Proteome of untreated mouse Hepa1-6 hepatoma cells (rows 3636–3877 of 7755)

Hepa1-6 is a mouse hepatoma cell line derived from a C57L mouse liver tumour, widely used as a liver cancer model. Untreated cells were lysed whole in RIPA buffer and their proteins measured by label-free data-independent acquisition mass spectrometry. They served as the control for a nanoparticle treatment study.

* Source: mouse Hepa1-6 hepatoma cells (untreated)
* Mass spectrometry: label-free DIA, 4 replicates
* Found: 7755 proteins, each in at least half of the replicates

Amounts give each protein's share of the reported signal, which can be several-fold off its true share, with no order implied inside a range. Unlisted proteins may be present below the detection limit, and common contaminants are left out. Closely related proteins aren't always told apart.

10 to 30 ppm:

| gene | protein |
| --- | --- |
| Acot8 | Acyl-coenzyme A thioesterase 8 |
| Acox3 | Peroxisomal acyl-coenzyme A oxidase 3 |
| Aebp2 | Zinc finger protein AEBP2 |
| Aida | Axin interactor, dorsalization-associated protein |
| Akr1b7 | Aldo-keto reductase family 1 member B7 |
| Akt1s1 | Proline-rich AKT1 substrate 1 |
| Akt2 | RAC-beta serine/threonine-protein kinase |
| Alg1 | Chitobiosyldiphosphodolichol beta-mannosyltransferase |
| Ampd2 | AMP deaminase 2 |
| Ankh | Mineralization regulator ANKH |
| Aox1 | Aldehyde oxidase 1 |
| App | Amyloid-beta precursor protein |
| Appl1 | DCC-interacting protein 13-alpha |
| Arhgef5 | Rho guanine nucleotide exchange factor 5 |
| Arih1 | E3 ubiquitin-protein ligase ARIH1 |
| Arpc1a | Actin-related protein 2/3 complex subunit 1A |
| Atrx | Transcriptional regulator ATRX |
| Babam2 | BRISC and BRCA1-A complex member 2 |
| Bacc1 | BPTF-associated chromatin complex component 1 |
| Baiap2 | BAR/IMD domain-containing adapter protein 2 |
| Bcl2l11 | Bcl-2-like protein 11 |
| Bcl3 | B-cell lymphoma 3 protein homolog |
| Bmp8b | Bone morphogenetic protein 8B |
| Bola3 | BolA-like protein 3 |
| Brap | BRCA1-associated protein |
| Bst2 | Bone marrow stromal antigen 2 |
| Camk1 | Calcium/calmodulin-dependent protein kinase type 1 |
| Casc3 | Protein CASC3 |
| Casp7 | Caspase-7 |
| Cbl | E3 ubiquitin-protein ligase CBL |
| Cd276 | CD276 antigen |
| Cdc123 | Translation initiation factor eIF2 assembly protein |
| Cdk18 | Cyclin-dependent kinase 18 |
| Cdk7 | Cyclin-dependent kinase 7 |
| Cdkn2c | Cyclin-dependent kinase 4 inhibitor C |
| Chid1 | Chitinase domain-containing protein 1 |
| Ciao2b | Cytosolic iron-sulfur assembly component 2B |
| Cnot7 | CCR4-NOT transcription complex subunit 7 |
| Commd1 | COMM domain-containing protein 1 |
| Commd9 | COMM domain-containing protein 9 |
| Cops7b | COP9 signalosome complex subunit 7b |
| Coq7 | NADPH-dependent 3-demethoxyubiquinone 3-hydroxylase, mitochondrial |
| Coro7 | Coronin-7 |
| Cox11 | Cytochrome c oxidase assembly protein COX11, mitochondrial |
| Cpt1a | Carnitine O-palmitoyltransferase 1, liver isoform |
| Creld2 | Protein disulfide isomerase Creld2 |
| Cryzl1 | Quinone oxidoreductase-like protein 1 |
| Cstf2t | Cleavage stimulation factor subunit 2 tau variant |
| Ctdsp1 | Carboxy-terminal domain RNA polymerase II polypeptide A small phosphatase 1 |
| Cwc15 | Spliceosome-associated protein CWC15 homolog |
| Dbt | Lipoamide acyltransferase component of branched-chain alpha-keto acid dehydrogenase complex, mitochondrial |
| Decr2 | Peroxisomal 2,4-dienoyl-CoA reductase [(3E)-enoyl-CoA-producing] |
| Diablo | Diablo IAP-binding mitochondrial protein |
| Dmac1 | Distal membrane-arm assembly complex protein 1 |
| Dnajc19 | Mitochondrial import inner membrane translocase subunit TIM14 |
| Dnajc24 | DnaJ homolog subfamily C member 24 |
| Dnajc5 | DnaJ homolog subfamily C member 5 |
| Dph2 | 2-(3-amino-3-carboxypropyl)histidine synthase subunit 2 |
| DSCC1 | Sister chromatid cohesion protein DCC1 |
| Dus3l | tRNA-dihydrouridine(47) synthase [NAD(P)(+)]-like |
| Dusp12 | Dual specificity protein phosphatase 12 |
| Eaf1 | ELL-associated factor 1 |
| Echdc2 | Enoyl-CoA hydratase domain-containing protein 2, mitochondrial |
| Eed | Polycomb protein EED |
| Efcab14 | EF-hand calcium-binding domain-containing protein 14 |
| Efr3a | Protein EFR3 homolog A |
| Ehmt2 | Histone-lysine N-methyltransferase EHMT2 |
| Elmo1 | Engulfment and cell motility protein 1 |
| Ephb4 | Ephrin type-B receptor 4 |
| Eral1 | GTPase Era, mitochondrial |
| Erf | ETS domain-containing transcription factor ERF |
| Etnk1 | Ethanolamine kinase 1 |
| Etv6 | Transcription factor ETV6 |
| Exoc2 | Exocyst complex component 2 |
| Fgfr1op2 | FGFR1 oncogene partner 2 homolog |
| Fhip1b | FHF complex subunit HOOK-interacting protein 1B |
| Fhip2a | FHF complex subunit HOOK interacting protein 2A |
| Fiz1 | Flt3-interacting zinc finger protein 1 |
| Fkbpl | FK506-binding protein-like |
| Galt | Galactose-1-phosphate uridylyltransferase |
| Gatb | Glutamyl-tRNA(Gln) amidotransferase subunit B, mitochondrial |
| Gbe1 | 1,4-alpha-glucan-branching enzyme |
| Ggct | Gamma-glutamylcyclotransferase |
| Ggcx | Vitamin K-dependent gamma-carboxylase |
| Ggh | Gamma-glutamyl hydrolase |
| Ghitm | Growth hormone-inducible transmembrane protein |
| Gipc1 | PDZ domain-containing protein GIPC1 |
| Glrx2 | Glutaredoxin-2, mitochondrial |
| Glyr1 | Cytokine-like nuclear factor N-PAC |
| Gna13 | Guanine nucleotide-binding protein subunit alpha-13 |
| Gng5 | Guanine nucleotide-binding protein G(I)/G(S)/G(O) subunit gamma-5 |
| Gopc | Golgi-associated PDZ and coiled-coil motif-containing protein |
| Gpkow | G-patch domain and KOW motifs-containing protein |
| Gstcd | Glutathione S-transferase C-terminal domain-containing protein |
| Heatr5a | HEAT repeat-containing protein 5A |
| Heatr5b | HEAT repeat-containing protein 5B |
| Herc4 | Probable E3 ubiquitin-protein ligase HERC4 |
| Hexa | Beta-hexosaminidase subunit alpha |
| Hmox1 | Heme oxygenase 1 |
| Htatsf1 | 17S U2 SnRNP complex component HTATSF1 |
| Ifi204 | Interferon-activable protein 204 |
| Ifitm2 | Interferon-induced transmembrane protein 2 |
| Ilkap | Integrin-linked kinase-associated serine/threonine phosphatase 2C |
| Impact | Protein IMPACT |
| Ints15 | Integrator complex subunit 15 |
| Kat6a | Histone acetyltransferase KAT6A |
| Kdm5a | Lysine-specific demethylase 5A |
| Kdsr | 3-ketodihydrosphingosine reductase |
| Kif14 | Kinesin-like protein KIF14 |
| Kif18b | Kinesin-like protein KIF18B |
| Kif20a | Kinesin-like protein KIF20A |
| Kif20b | Kinesin-like protein KIF20B |
| Lamc1 | Laminin subunit gamma-1 |
| Lman2l | VIP36-like protein |
| Lonp2 | Lon protease homolog 2, peroxisomal |
| Lrpap1 | Alpha-2-macroglobulin receptor-associated protein |
| Mal2 | Protein MAL2 |
| Map3k20 | Mitogen-activated protein kinase kinase kinase 20 |
| Mapk8ip3 | C-Jun-amino-terminal kinase-interacting protein 3 |
| Mark4 | MAP/microtubule affinity-regulating kinase 4 |
| Mea1 | Male-enhanced antigen 1 |
| Mettl9 | Protein-L-histidine N-pros-methyltransferase |
| Mgmt | Methylated-DNA--protein-cysteine methyltransferase |
| Mpp7 | MAGUK p55 subfamily member 7 |
| Mrpl39 | Large ribosomal subunit protein mL39 |
| Mrpl48 | Large ribosomal subunit protein mL48 |
| Mrpl55 | Large ribosomal subunit protein mL55 |
| Mrpl58 | Large ribosomal subunit protein mL62 |
| Mtif3 | Translation initiation factor IF-3, mitochondrial |
| Mtmr14 | Phosphatidylinositol-3,5-bisphosphate 3-phosphatase MTMR14 |
| Mtmr9 | Myotubularin-related protein 9 |
| Myrf | Myelin regulatory factor |
| Nanp | N-acylneuraminate-9-phosphatase |
| Ndfip2 | NEDD4 family-interacting protein 2 |
| Ndufb1 | NADH dehydrogenase [ubiquinone] 1 beta subcomplex subunit 1 |
| Ndufc2 | NADH dehydrogenase [ubiquinone] 1 subunit C2 |
| Nemf | Ribosome quality control complex subunit NEMF |
| Nfs1 | Cysteine desulfurase |
| Nme4 | Nucleoside diphosphate kinase, mitochondrial |
| Nptn | Neuroplastin |
| Nradd | Death domain-containing membrane protein NRADD |
| Ntan1 | Protein N-terminal asparagine amidohydrolase |
| Nub1 | NEDD8 ultimate buster 1 |
| Nudt14 | Uridine diphosphate glucose pyrophosphatase NUDT14 |
| Nudt9 | ADP-ribose pyrophosphatase, mitochondrial |
| Nup88 | Nuclear pore complex protein Nup88 |
| Nusap1 | Nucleolar and spindle-associated protein 1 |
| Ociad1 | OCIA domain-containing protein 1 |
| Odr4 | Protein odr-4 homolog |
| Os9 | Protein OS-9 |
| Pakap | PALM2-AKAP2 fusion protein |
| Pcid2 | PCI domain-containing protein 2 |
| Pcif1 | mRNA (2'-O-methyladenosine-N(6)-)-methyltransferase |
| Pcyt1a | Choline-phosphate cytidylyltransferase A |
| Pde6d | Retinal rod rhodopsin-sensitive cGMP 3',5'-cyclic phosphodiesterase subunit delta |
| Pef1 | Peflin |
| Pex5 | Peroxisomal targeting signal 1 receptor |
| Pigt | GPI-anchor transamidase component PIGT |
| Pik3r4 | Phosphoinositide 3-kinase regulatory subunit 4 |
| Pip4k2b | Phosphatidylinositol 5-phosphate 4-kinase type-2 beta |
| Pkd2 | Polycystin-2 |
| Pold3 | DNA polymerase delta subunit 3 |
| Polr1d | DNA-directed RNA polymerases I and III subunit RPAC2 |
| Ppm1b | Protein phosphatase 1B |
| Ppp1r11 | E3 ubiquitin-protein ligase PPP1R11 |
| Ppp2r5a | Serine/threonine-protein phosphatase 2A 56 kDa regulatory subunit alpha isoform |
| Pptc7 | Protein phosphatase PTC7 homolog |
| Prkcb | Protein kinase C beta type |
| Prorsd1 | Prolyl-tRNA synthetase associated domain-containing protein 1 |
| Prr11 | Proline-rich protein 11 |
| Ptgfrn | Prostaglandin F2 receptor negative regulator |
| Pttg1 | Securin |
| Pus7l | Pseudouridylate synthase PUS7L |
| Q8C5K5 | Uncharacterized protein CXorf38 homolog |
| Qtrt1 | Queuine tRNA-ribosyltransferase catalytic subunit 1 |
| Rab12 | Ras-related protein Rab-12 |
| Raf1 | RAF proto-oncogene serine/threonine-protein kinase |
| Rasa3 | Ras GTPase-activating protein 3 |
| Rbmx2 | RNA-binding motif protein, X-linked 2 |
| Renbp | N-acylglucosamine 2-epimerase |
| Rin1 | Ras and Rab interactor 1 |
| Riox2 | Ribosomal oxygenase 2 |
| Rmdn3 | Regulator of microtubule dynamics protein 3 |
| Rpl39 | Large ribosomal subunit protein eL39 |
| Rps6ka1 | Ribosomal protein S6 kinase alpha-1 |
| Rrp1b | Ribosomal RNA processing protein 1 homolog B |
| Rrp8 | Ribosomal RNA-processing protein 8 |
| S100a4 | Protein S100-A4 |
| Scyl1 | N-terminal kinase-like protein |
| Sdf4 | 45 kDa calcium-binding protein |
| Sec22a | Vesicle-trafficking protein SEC22a |
| Selenot | Thioredoxin reductase-like selenoprotein T |
| Setd7 | Histone-lysine N-methyltransferase SETD7 |
| Shpk | Sedoheptulokinase |
| Slain2 | SLAIN motif-containing protein 2 |
| Slc25a12 | Electrogenic aspartate/glutamate antiporter SLC25A12, mitochondrial |
| Slx9 | Ribosome biogenesis protein SLX9 homolog |
| Smc5 | Structural maintenance of chromosomes protein 5 |
| Smcr8 | Guanine nucleotide exchange protein SMCR8 |
| Smg6 | Telomerase-binding protein EST1A |
| Snx7 | Sorting nexin-7 |
| Srbd1 | S1 RNA-binding domain-containing protein 1 |
| Stag1 | Cohesin subunit SA-1 |
| Stag2 | Cohesin subunit SA-2 |
| Stat5b | Signal transducer and activator of transcription 5B |
| Stk11 | Serine/threonine-protein kinase STK11 |
| Telo2 | Telomere length regulation protein TEL2 homolog |
| Tm9sf2 | Transmembrane 9 superfamily member 2 |
| Tmem109 | Voltage-gated monoatomic cation channel TMEM109 |
| Tmem98 | Transmembrane protein 98 |
| Tnfaip8 | Tumor necrosis factor alpha-induced protein 8 |
| Top3b | DNA topoisomerase 3-beta-1 |
| Tram1 | Translocating chain-associated membrane protein 1 |
| Trappc11 | Trafficking protein particle complex subunit 11 |
| Trim8 | E3 ubiquitin-protein ligase TRIM8 |
| Trpc4ap | Short transient receptor potential channel 4-associated protein |
| Tsen34 | tRNA-splicing endonuclease subunit Sen34 |
| Tsr2 | Pre-rRNA-processing protein TSR2 homolog |
| Tstd2 | Thiosulfate sulfurtransferase/rhodanese-like domain-containing protein 2 |
| Tvp23b | Golgi apparatus membrane protein TVP23 homolog B |
| Ube2a | Ubiquitin-conjugating enzyme E2 A |
| Ube2g2 | Ubiquitin-conjugating enzyme E2 G2 |
| Ube4b | Ubiquitin conjugation factor E4 B |
| Ubl3 | Ubiquitin-like protein 3 |
| Ubr2 | E3 ubiquitin-protein ligase UBR2 |
| Ubxn7 | UBX domain-containing protein 7 |
| Uck1 | Uridine-cytidine kinase 1 |
| Unc45a | Protein unc-45 homolog A |
| Uqcrh | Cytochrome b-c1 complex subunit 6, mitochondrial |
| Utp25 | U3 small nucleolar RNA-associated protein 25 homolog |
| Vps35l | VPS35 endosomal protein-sorting factor-like |
| Vps45 | Vacuolar protein sorting-associated protein 45 |
| Wdr26 | WD repeat-containing protein 26 |
| Wdr81 | WD repeat-containing protein 81 |
| Xpo7 | Exportin-7 |
| Yeats4 | YEATS domain-containing protein 4 |
| Zbed6 | Zinc finger BED domain-containing protein 6 |
| Zc3h11a | Zinc finger CCCH domain-containing protein 11A |
| Zc3hc1 | Zinc finger C3HC-type protein 1 |
| Zfpl1 | Zinc finger protein-like 1 |
| Znf277 | Zinc finger protein 277 |
| Znf771 | Zinc finger protein 771 |